Title: EMI2 (Putative glucokinase-2) in Saccharomyces cerevisiae

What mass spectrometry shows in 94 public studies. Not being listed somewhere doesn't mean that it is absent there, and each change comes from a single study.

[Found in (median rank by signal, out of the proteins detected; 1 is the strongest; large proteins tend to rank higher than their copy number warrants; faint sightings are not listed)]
- meiotic cells [rank 590 of 2600 (1 study)]
- cultured cells [rank 640 of 3000 (87 studies, middle half 440 to 900)]
- colonies [rank 670 of 2500 (1 study)]

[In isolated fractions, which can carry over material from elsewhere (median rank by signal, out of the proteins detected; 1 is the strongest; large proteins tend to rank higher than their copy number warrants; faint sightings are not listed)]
- cultured cells, soluble fraction [rank 520 of 2700 (1 study)]
- cultured cells, vacuoles [rank 550 of 2000 (1 study)]
- cultured cells, mitochondria [rank 1000 of 4100 (1 study)]

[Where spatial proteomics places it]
- cytosol [yeast cells]

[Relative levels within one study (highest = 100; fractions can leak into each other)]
- fractions of cultured cells: whole 100, crude membranes 22, ER membranes, Rtn1 immunoisolation 15, carbonate-washed membranes 9
- fractions of cultured cells: cytosol 100, 78,000 g pellet 22, 12,000 g pellet 17, 6,000 g pellet 16, down to 1,000 g pellet 9

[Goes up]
- tunicamycin (4 h) vs untreated — wild-type Saccharomyces cerevisiae cells grown in SCD medium — 4.2× (n=4)
- rpn4 deletion vs wild type, both untreated — wild-type Saccharomyces cerevisiae cells grown in SCD medium — 2.1× (n=4)
- tunicamycin (4 h) vs untreated, in rpn4 deletion cells — wild-type Saccharomyces cerevisiae cells grown in SCD medium — 2.2× (n=4)
- NatA knockout vs wild type, both grown on glycerol — BY4741 yeast cells — 1.6× (n=3)
- ups1Δ vs wild type — Saccharomyces cerevisiae cells grown in synthetic complete glucose medium — 1.7× (n=4)
- 42 °C for 60 min vs 25 °C, wild type — Saccharomyces cerevisiae cells — 8.6× (n=3)
- 37 °C for 60 min vs 25 °C, wild type — Saccharomyces cerevisiae cells — 2.7× (n=3)
- 42 °C for 30 min vs 25 °C, control strain — Saccharomyces cerevisiae anchor-away strain cells — 5.9× (n=3)
- 10 h vs 0 h in sporulation medium — diploid SK1 budding yeast cells — 4.7× (n=3)
- 41°C for 4 h vs 25°C, in wild-type — Saccharomyces cerevisiae BY4741 cells grown in YPD — 2.6× (n=3)
- heat stress (39 C) vs unstressed — formaldehyde cross-linked total lysate (low-speed clarified) of Saccharomyces cerevisiae cells expressing Myc-tagged Tpk3 — 1.9× (n=3)
- 2 h glycerol at 37°C vs glucose, wild type — Saccharomyces cerevisiae BY4741 cells — 2.4× (n=4)
- desiccated and rehydrated soluble fraction vs total lysate — clarified lysate of Saccharomyces cerevisiae BY4742 cells from log-phase culture — 1.8× (n=3)
- ethanol vs glucose as carbon source, wild type — Saccharomyces cerevisiae cells — 1.9× (n=4)
- prior heat shock vs no heat shock, 1 h glucose starvation with antimycin A — haploid Saccharomyces cerevisiae cells grown in SCD medium — 1.8× (n=4)
- prior heat shock vs no heat shock, 20 h glucose starvation with antimycin A — haploid Saccharomyces cerevisiae cells grown in SCD medium — 1.6× (n=4)

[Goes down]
- 24 h vs start of fermentation — Saccharomyces cerevisiae yeast cells in beer fermentation — 6.3× (n=2)
- nitrogen limitation (C/N 30) vs carbon limitation — Saccharomyces cerevisiae chemostat cultures at dilution rate 0.2 per hour — 1.5× (n=2)
- nitrogen limitation (C/N 50) vs carbon limitation — Saccharomyces cerevisiae chemostat cultures at dilution rate 0.2 per hour — 2× (n=2)
- nitrogen limitation (C/N 115) vs carbon limitation — Saccharomyces cerevisiae chemostat cultures at dilution rate 0.2 per hour — 2.4× (n=2)
- Hsf1 depletion with Msn2/Msn4 deletion vs wild type, at 37 °C for 60 min — Saccharomyces cerevisiae cells — 5.5× (n=3)
- Hsf1 depletion with Msn2/Msn4 deletion vs wild type, at 42 °C for 60 min — Saccharomyces cerevisiae cells — 3× (n=3)
- Hsf1 depletion with Msn2/Msn4 deletion vs wild type, at 25 °C — Saccharomyces cerevisiae cells — 3.4× (n=3)
- Hsf1 depletion with Msn2/Msn4 deletion vs control strain, at 42 °C for 30 min — Saccharomyces cerevisiae anchor-away strain cells — 5.6× (n=3)
- 10 mM 3-AT (15 min) vs untreated, monosome fraction — sucrose gradient fractions of formaldehyde-crosslinked cytoplasmic extracts from Saccharomyces cerevisiae BY4741 cells — 2.5× (n=4)
- 2 h recovery vs YPE growth, wild type — Saccharomyces cerevisiae cells — 1.8× (n=3)
- ndt80 deletion vs wild type, both at 10 h in sporulation medium — diploid SK1 budding yeast cells — 4.2× (n=3)
- rrp6 deletion vs wild type, both naive — Saccharomyces cerevisiae BY4741 rrp6 deletion cells vs Saccharomyces cerevisiae BY4741 wild-type cells — 1.6× (n=4)

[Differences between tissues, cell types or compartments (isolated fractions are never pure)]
- Elo3-isolated ER membranes vs whole cell lysate — Saccharomyces cerevisiae cells expressing Elo3 bait grown in SCD complete medium — 6.4× lower (n=3)
- Rtn1-isolated ER membranes vs whole cell lysate — Saccharomyces cerevisiae cells expressing Rtn1 bait grown in SCD complete medium — 5.9× lower (n=3)